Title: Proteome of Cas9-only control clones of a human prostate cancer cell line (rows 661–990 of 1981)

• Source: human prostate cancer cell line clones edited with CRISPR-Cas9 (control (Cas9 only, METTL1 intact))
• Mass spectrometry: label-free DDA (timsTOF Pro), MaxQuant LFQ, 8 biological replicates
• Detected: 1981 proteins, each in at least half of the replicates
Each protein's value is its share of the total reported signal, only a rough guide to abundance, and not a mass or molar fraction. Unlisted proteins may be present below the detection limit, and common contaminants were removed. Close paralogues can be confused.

Gene	Protein name	Share (%)
H1-10	Histone H1.10	0.037
UBXN7	UBX domain-containing protein 7	0.037
SRSF5	Serine/arginine-rich splicing factor 5	0.037
HPRT1	Hypoxanthine-guanine phosphoribosyltransferase	0.037
HADHA	Trifunctional enzyme subunit alpha, mitochondrial	0.037
GADD45GIP1	Large ribosomal subunit protein mL64	0.037
CHTOP	Chromatin target of PRMT1 protein	0.037
GSTP1	Glutathione S-transferase P	0.037
ACOT7	Cytosolic acyl coenzyme A thioester hydrolase	0.037
SH3BGRL	Adapter SH3BGRL	0.037
PSMC3	26S proteasome regulatory subunit 6A	0.037
RPS29	Small ribosomal subunit protein uS14	0.037
PKN2	Serine/threonine-protein kinase N2	0.037
APMAP	Adipocyte plasma membrane-associated protein	0.036
CELF1	CUGBP Elav-like family member 1	0.036
SH3GL1	Endophilin-A2	0.036
PRDX5	Peroxiredoxin-5, mitochondrial	0.036
QSOX1	Sulfhydryl oxidase 1	0.036
KANK2	KN motif and ankyrin repeat domain-containing protein 2	0.036
COX5A	Cytochrome c oxidase subunit 5A, mitochondrial	0.036
EIF3I	Eukaryotic translation initiation factor 3 subunit I	0.036
SNX5	Sorting nexin-5	0.036
TOX4/TOX3	TOX high mobility group box family member 4	0.036
SH3BGRL3	SH3 domain-binding glutamic acid-rich-like protein 3	0.036
TRMT112	Multifunctional methyltransferase subunit TRM112-like protein	0.036
AGRN	Agrin	0.036
GMPS	GMP synthase [glutamine-hydrolyzing]	0.036
NUP98	Nuclear pore complex protein Nup98-Nup96	0.036
SEC23A	Protein transport protein Sec23A	0.036
HDGF	Hepatoma-derived growth factor	0.036
ATXN2L	Ataxin-2-like protein	0.036
NOSIP	Nitric oxide synthase-interacting protein	0.036
NDUFB10	NADH dehydrogenase [ubiquinone] 1 beta subcomplex subunit 10	0.036
CLINT1	Clathrin interactor 1	0.035
HMG20B	SWI/SNF-related matrix-associated actin-dependent regulator of chromatin subfamily E member 1-related	0.035
HGH1	Protein HGH1 homolog	0.035
UBQLN2	Ubiquilin-2	0.035
EIF2B2	Translation initiation factor eIF2B subunit beta	0.035
GNAS	Guanine nucleotide-binding protein G(s) subunit alpha isoforms XLas	0.035
TRAP1	Heat shock protein 75 kDa, mitochondrial	0.035
SF3A3	Splicing factor 3A subunit 3	0.035
ZRANB2	Zinc finger Ran-binding domain-containing protein 2	0.035
DNAJC9	DnaJ homolog subfamily C member 9	0.035
BCAS2	Pre-mRNA-splicing factor SPF27	0.035
AHNAK2	Protein AHNAK2	0.035
ADGRE5	Adhesion G protein-coupled receptor E5	0.034
COX4I1	Cytochrome c oxidase subunit 4 isoform 1, mitochondrial	0.034
C1QBP	Complement component 1 Q subcomponent-binding protein, mitochondrial	0.034
CLTA	Clathrin light chain A	0.034
RPS11	Small ribosomal subunit protein uS17	0.034
TRA2A	Transformer-2 protein homolog alpha	0.034
ACLY	ATP-citrate synthase	0.034
NOP58	Nucleolar protein 58	0.034
COPB2	Coatomer subunit beta'	0.034
TAX1BP1	Tax1-binding protein 1	0.034
PPP2CB/PPP2CA	Serine/threonine-protein phosphatase 2A catalytic subunit beta isoform	0.034
HNRNPL	Heterogeneous nuclear ribonucleoprotein L	0.034
FUBP3	Far upstream element-binding protein 3	0.034
TTC1	Tetratricopeptide repeat protein 1	0.034
DLD	Dihydrolipoyl dehydrogenase, mitochondrial	0.034
RPL15	Large ribosomal subunit protein eL15	0.034
PSMC5	26S proteasome regulatory subunit 8	0.034
GRB2	Growth factor receptor-bound protein 2	0.034
TRMT10C	tRNA methyltransferase 10 homolog C	0.034
PSMA7/PSMA8	Proteasome subunit alpha type-7	0.034
NEB	Nebulin	0.034
UPF1	Regulator of nonsense transcripts 1	0.033
HLA-C	HLA class I histocompatibility antigen, C alpha chain	0.033
NASP	Nuclear autoantigenic sperm protein	0.033
SAR1A/SAR1B	Small COPII coat GTPase SAR1A	0.033
SREBF2	Sterol regulatory element-binding protein 2	0.033
LAP3	Cytosol aminopeptidase	0.033
RBPMS	RNA-binding protein with multiple splicing	0.033
RNH1	Ribonuclease inhibitor	0.033
NDUFV1	NADH dehydrogenase [ubiquinone] flavoprotein 1, mitochondrial	0.033
TMED9	Transmembrane emp24 domain-containing protein 9	0.033
RCN1	Reticulocalbin-1	0.033
METAP1	Methionine aminopeptidase 1	0.033
UBE2V1/UBE2V2	Ubiquitin-conjugating enzyme E2 variant 1	0.033
CCND1	G1/S-specific cyclin-D1	0.033
CDV3	Protein CDV3 homolog	0.033
PSMA3	Proteasome subunit alpha type-3	0.033
DIP2B	Disco-interacting protein 2 homolog B	0.033
TXNL1	Thioredoxin-like protein 1	0.033
COPS4	COP9 signalosome complex subunit 4	0.033
CAPNS1	Calpain small subunit 1	0.032
CCDC6	Coiled-coil domain-containing protein 6	0.032
EMC10	ER membrane protein complex subunit 10	0.032
SMARCC2	SWI/SNF complex subunit SMARCC2	0.032
MTA2	Metastasis-associated protein MTA2	0.032
RUVBL1	RuvB-like 1	0.032
AIFM1	Apoptosis-inducing factor 1, mitochondrial	0.032
PLAA	Phospholipase A-2-activating protein	0.032
UHRF1	E3 ubiquitin-protein ligase UHRF1	0.032
MRPL37	Large ribosomal subunit protein mL37	0.032
UBQLN1	Ubiquilin-1	0.032
RPS19	Small ribosomal subunit protein eS19	0.032
PRNP	Major prion protein	0.032
EPS15	Epidermal growth factor receptor substrate 15	0.032
STUB1	E3 ubiquitin-protein ligase CHIP	0.032
FXR1	RNA-binding protein FXR1	0.032
UTP14A	U3 small nucleolar RNA-associated protein 14 homolog A	0.032
SAFB2	Scaffold attachment factor B2	0.032
TALDO1	Transaldolase	0.032
SDHA	Succinate dehydrogenase [ubiquinone] flavoprotein subunit, mitochondrial	0.031
NDUFB7	NADH dehydrogenase [ubiquinone] 1 beta subcomplex subunit 7	0.031
GARS1	Glycine--tRNA ligase	0.031
CORO1C	Coronin-1C	0.031
CKAP5	Cytoskeleton-associated protein 5	0.031
MYO1B	Unconventional myosin-Ib	0.031
GGH	Gamma-glutamyl hydrolase	0.031
ERP29	Endoplasmic reticulum resident protein 29	0.031
ANKRD17	Ankyrin repeat domain-containing protein 17	0.031
SF3B4	Splicing factor 3B subunit 4	0.031
SEC22B	Vesicle-trafficking protein SEC22b	0.031
DAD1	Dolichyl-diphosphooligosaccharide--protein glycosyltransferase subunit DAD1	0.031
SEC13	Protein SEC13 homolog	0.031
RPL23	Large ribosomal subunit protein uL14	0.031
NAA50	N-alpha-acetyltransferase 50	0.031
SSB	Lupus La protein	0.031
DDX1	ATP-dependent RNA helicase DDX1	0.031
ANKHD1	Ankyrin repeat and KH domain-containing protein 1	0.031
TACC1	Transforming acidic coiled-coil-containing protein 1	0.031
CCAR2	Cell cycle and apoptosis regulator protein 2	0.031
RNF187	E3 ubiquitin-protein ligase RNF187	0.03
PGD	6-phosphogluconate dehydrogenase, decarboxylating	0.03
GRSF1	G-rich sequence factor 1	0.03
CDC5L	Cell division cycle 5-like protein	0.03
NCCRP1	F-box only protein 50	0.03
DENND5B	DENN domain-containing protein 5B	0.03
PPP1CB	Serine/threonine-protein phosphatase PP1-beta catalytic subunit	0.03
EIF3B	Eukaryotic translation initiation factor 3 subunit B	0.03
GGCT	Gamma-glutamylcyclotransferase	0.03
MACROH2A1	Core histone macro-H2A.1	0.03
PALM2AKAP2	PALM2-AKAP2 fusion protein	0.03
H1-0	Histone H1.0	0.03
NOP56	Nucleolar protein 56	0.03
HMMR	Hyaluronan mediated motility receptor	0.03
MORC4	MORC family CW-type zinc finger protein 4	0.03
GTF2I	General transcription factor II-I	0.03
ECT2	Protein ECT2	0.03
MCL1	Induced myeloid leukemia cell differentiation protein Mcl-1	0.03
STRAP	Serine-threonine kinase receptor-associated protein	0.03
LMAN2	Vesicular integral-membrane protein VIP36	0.029
TXLNA	Alpha-taxilin	0.029
ITM2B	Integral membrane protein 2B	0.029
PLS1	Plastin-1	0.029
PIN1	Peptidyl-prolyl cis-trans isomerase NIMA-interacting 1	0.029
FBN2/FBN1	Fibrillin-2	0.029
MED15	Mediator of RNA polymerase II transcription subunit 15	0.029
HSD17B10	3-hydroxyacyl-CoA dehydrogenase type-2	0.029
ALDH9A1	4-trimethylaminobutyraldehyde dehydrogenase	0.029
ALAS1	5-aminolevulinate synthase, non-specific, mitochondrial	0.029
LAMB1	Laminin subunit beta-1	0.029
BAG2	BAG family molecular chaperone regulator 2	0.029
LARS1	Leucine--tRNA ligase, cytoplasmic	0.029
DDOST	Dolichyl-diphosphooligosaccharide--protein glycosyltransferase 48 kDa subunit	0.029
GSPT1	Eukaryotic peptide chain release factor GTP-binding subunit ERF3A	0.029
NDUFB4	NADH dehydrogenase [ubiquinone] 1 beta subcomplex subunit 4	0.029
OGA	Protein O-GlcNAcase	0.029
HADHB	Trifunctional enzyme subunit beta, mitochondrial	0.029
KLF10	Krueppel-like factor 10	0.029
ARCN1	Coatomer subunit delta	0.029
NIT2	Omega-amidase NIT2	0.029
SMARCA5	SWI/SNF-related matrix-associated actin-dependent regulator of chromatin subfamily A member 5	0.029
SERPINB5	Serpin B5	0.029
FSTL1	Follistatin-related protein 1	0.029
RUVBL2	RuvB-like 2	0.029
ALDH18A1	Delta-1-pyrroline-5-carboxylate synthase	0.029
LSM4	U6 snRNA-associated Sm-like protein LSm4	0.029
TPD52	Tumor protein D52	0.029
GMDS	GDP-mannose 4,6 dehydratase	0.029
LMO7	LIM domain only protein 7	0.029
ARMC6	Armadillo repeat-containing protein 6	0.029
TCERG1	Transcription elongation regulator 1	0.029
CDC42	Cell division control protein 42 homolog	0.028
SLC12A2	Solute carrier family 12 member 2	0.028
PLIN2	Perilipin-2	0.028
RCC1	Regulator of chromosome condensation	0.028
TFAP4	Transcription factor AP-4	0.028
CHCHD3	MICOS complex subunit MIC19	0.028
GSPT2	Eukaryotic peptide chain release factor GTP-binding subunit ERF3B	0.028
LGALS3	Galectin-3	0.028
LIN7C	Protein lin-7 homolog C	0.028
RPS18	Small ribosomal subunit protein uS13	0.028
METTL3	N(6)-adenosine-methyltransferase catalytic subunit METTL3	0.028
HSD17B4	Peroxisomal multifunctional enzyme type 2	0.028
ALDH1A3	Retinaldehyde dehydrogenase 3	0.028
NUP62	Nuclear pore glycoprotein p62	0.028
OSBP	Oxysterol-binding protein 1	0.028
CEP85	Centrosomal protein of 85 kDa	0.028
PRELID3B	PRELI domain containing protein 3B	0.028
EWSR1	RNA-binding protein EWS	0.028
FGFBP1	Fibroblast growth factor-binding protein 1	0.028
CHMP5	Charged multivesicular body protein 5	0.028
NMT1	Glycylpeptide N-tetradecanoyltransferase 1	0.028
BTF3L4	Transcription factor BTF3 homolog 4	0.028
CHP1	Calcineurin B homologous protein 1	0.028
CCDC124	Coiled-coil domain-containing protein 124	0.028
PCNP	PEST proteolytic signal-containing nuclear protein	0.028
SRP72	Signal recognition particle subunit SRP72	0.028
UBE2N/UBE2NL	Ubiquitin-conjugating enzyme E2 N	0.028
GRPEL1	GrpE protein homolog 1, mitochondrial	0.028
PTOV1/MED25	Prostate tumor-overexpressed gene 1 protein	0.028
ID1	DNA-binding protein inhibitor ID-1	0.028
STAT1	Signal transducer and activator of transcription 1-alpha/beta	0.028
ATP5PO	ATP synthase peripheral stalk subunit OSCP, mitochondrial	0.028
PRPF4	U4/U6 small nuclear ribonucleoprotein Prp4	0.028
GATAD2A	Transcriptional repressor p66-alpha	0.028
ZC3H14	Zinc finger CCCH domain-containing protein 14	0.027
ATP5ME	ATP synthase F(0) complex subunit e, mitochondrial	0.027
SLC25A3	Solute carrier family 25 member 3	0.027
ECH1	Delta(3,5)-Delta(2,4)-dienoyl-CoA isomerase, mitochondrial	0.027
RPL34	Large ribosomal subunit protein eL34	0.027
IMPDH2	Inosine-5'-monophosphate dehydrogenase 2	0.027
OGT	UDP-N-acetylglucosamine--peptide N-acetylglucosaminyltransferase 110 kDa subunit	0.027
NOP2	28S rRNA (cytosine(4447)-C(5))-methyltransferase	0.027
PPA1	Inorganic pyrophosphatase	0.027
PRDX2	Peroxiredoxin-2	0.027
LRPPRC	Leucine-rich PPR motif-containing protein, mitochondrial	0.027
CDCA8	Borealin	0.027
GDI2	Rab GDP dissociation inhibitor beta	0.027
TERF2IP	Telomeric repeat-binding factor 2-interacting protein 1	0.027
WDR77	Methylosome protein WDR77	0.027
PPIB	Peptidyl-prolyl cis-trans isomerase B	0.027
NUCB1	Nucleobindin-1	0.027
NME2/NME2P1	Nucleoside diphosphate kinase B	0.027
DHX15	ATP-dependent RNA helicase DHX15	0.027
GATAD2B	Transcriptional repressor p66-beta	0.027
SNX2	Sorting nexin-2	0.027
API5	Apoptosis inhibitor 5	0.027
DLAT	Dihydrolipoyllysine-residue acetyltransferase component of pyruvate dehydrogenase complex, mitochondrial	0.027
EIF4A3	Eukaryotic initiation factor 4A-III	0.027
PSMB1	Proteasome subunit beta type-1	0.027
ADH5	Alcohol dehydrogenase class-3	0.027
ACIN1	Apoptotic chromatin condensation inducer in the nucleus	0.026
VDAC3	Non-selective voltage-gated ion channel VDAC3	0.026
ZNRD2	Protein ZNRD2	0.026
SUGT1	Protein SGT1 homolog	0.026
LSM12	Protein LSM12	0.026
NUP42	Nucleoporin NUP42	0.026
FAM32A	Protein FAM32A	0.026
SRM	Spermidine synthase	0.026
JPT2	Jupiter microtubule associated homolog 2	0.026
LMNB2	Lamin-B2	0.026
EHD4	EH domain-containing protein 4	0.026
RPS3A	Small ribosomal subunit protein eS1	0.026
LTBP1	Latent-transforming growth factor beta-binding protein 1	0.026
CSNK2A3/CSNK2A1	Casein kinase II subunit alpha 3	0.026
CDH11	Cadherin-11	0.026
RPN2	Dolichyl-diphosphooligosaccharide--protein glycosyltransferase subunit 2	0.026
SARNP	SAP domain-containing ribonucleoprotein	0.026
KPNA4	Importin subunit alpha-3	0.026
PRCC	Proline-rich protein PRCC	0.026
PFDN6	Prefoldin subunit 6	0.026
CAPZA1/CAPZA2	F-actin-capping protein subunit alpha-1	0.026
RLIM	E3 ubiquitin-protein ligase RLIM	0.026
HGS	Hepatocyte growth factor-regulated tyrosine kinase substrate	0.025
FKBP8	Peptidyl-prolyl cis-trans isomerase FKBP8	0.025
DDX19A/DDX19B	ATP-dependent RNA helicase DDX19A	0.025
DDX39A	ATP-dependent RNA helicase DDX39A	0.025
GNL3L	Guanine nucleotide-binding protein-like 3-like protein	0.025
PNN	Pinin	0.025
CRYZ	Quinone oxidoreductase	0.025
HEXIM1	Protein HEXIM1	0.025
KIF2C	Kinesin-like protein KIF2C	0.025
CIAPIN1	Anamorsin	0.025
HNRNPH2	Heterogeneous nuclear ribonucleoprotein H2	0.025
LRRFIP1	Leucine-rich repeat flightless-interacting protein 1	0.025
XBP1	X-box-binding protein 1	0.025
UPF3B	Regulator of nonsense transcripts 3B	0.025
CNPY2	Protein canopy homolog 2	0.025
ESD	S-formylglutathione hydrolase	0.025
PRMT5	Protein arginine N-methyltransferase 5	0.025
NEDD1	Protein NEDD1	0.025
JUNB	Transcription factor JunB	0.025
VCPIP1	Deubiquitinating protein VCPIP1	0.025
PDHA1	Pyruvate dehydrogenase E1 component subunit alpha, somatic form, mitochondrial	0.025
GPI	Glucose-6-phosphate isomerase	0.025
FTSJ3	pre-rRNA 2'-O-ribose RNA methyltransferase FTSJ3	0.025
IDH1	Isocitrate dehydrogenase [NADP] cytoplasmic	0.025
CDC20	Cell division cycle protein 20 homolog	0.025
DKC1	H/ACA ribonucleoprotein complex subunit DKC1	0.024
CDCA4	Cell division cycle-associated protein 4	0.024
PDXK	Pyridoxal kinase	0.024
SH3KBP1	SH3 domain-containing kinase-binding protein 1	0.024
ERRFI1	ERBB receptor feedback inhibitor 1	0.024
IPO7	Importin-7	0.024
MSI2	RNA-binding protein Musashi homolog 2	0.024
ITCH	E3 ubiquitin-protein ligase Itchy homolog	0.024
GSS	Glutathione synthetase	0.024
STAM2	Signal transducing adapter molecule 2	0.024
SRPRB	Signal recognition particle receptor subunit beta	0.024
SNRPA	U1 small nuclear ribonucleoprotein A	0.024
DEK	Protein DEK	0.024
NPEPPS/NPEPPSL1	Puromycin-sensitive aminopeptidase	0.024
NSUN2	RNA cytosine C(5)-methyltransferase NSUN2	0.024
NOMO3/NOMO1/NOMO2	BOS complex subunit NOMO3	0.024
PGLS	6-phosphogluconolactonase	0.024
SF3B6	Splicing factor 3B subunit 6	0.024
RPN1	Dolichyl-diphosphooligosaccharide--protein glycosyltransferase subunit 1	0.024
CAPN1	Calpain-1 catalytic subunit	0.024
USP15	Ubiquitin carboxyl-terminal hydrolase 15	0.024
CRIP2	Cysteine-rich protein 2	0.024
RPRD1B	Regulation of nuclear pre-mRNA domain-containing protein 1B	0.024
DARS1	Aspartate--tRNA ligase, cytoplasmic	0.024
KIF20A	Kinesin-like protein KIF20A	0.024
NSF	Vesicle-fusing ATPase	0.024
FAM162A	Protein FAM162A	0.024
JUN	Transcription factor Jun	0.023
MARCKS	Myristoylated alanine-rich C-kinase substrate	0.023
TNC	Tenascin	0.023
VASP	Vasodilator-stimulated phosphoprotein	0.023
RRM2/RRM2B	Ribonucleoside-diphosphate reductase subunit M2	0.023
CSNK1A1/CSNK1A1L	Casein kinase I isoform alpha	0.023
UBE2O	(E3-independent) E2 ubiquitin-conjugating enzyme	0.023
EIF3A	Eukaryotic translation initiation factor 3 subunit A	0.023
MCM2	DNA replication licensing factor MCM2	0.023
PLAT	Tissue-type plasminogen activator	0.023
AIMP1	Aminoacyl tRNA synthase complex-interacting multifunctional protein 1	0.023
HSPG2	Basement membrane-specific heparan sulfate proteoglycan core protein	0.023
PMF1	Polyamine-modulated factor 1	0.023
ACADVL	Very long-chain specific acyl-CoA dehydrogenase, mitochondrial	0.023
RPS10/RPS10P5	Small ribosomal subunit protein eS10	0.023
ENSA	Alpha-endosulfine	0.023
WDR74	WD repeat-containing protein 74	0.023
RPF1	Ribosome production factor 1	0.023
TRAPPC4	Trafficking protein particle complex subunit 4	0.023
DHX37	Probable ATP-dependent RNA helicase DHX37	0.023
DDX27	Probable ATP-dependent RNA helicase DDX27	0.023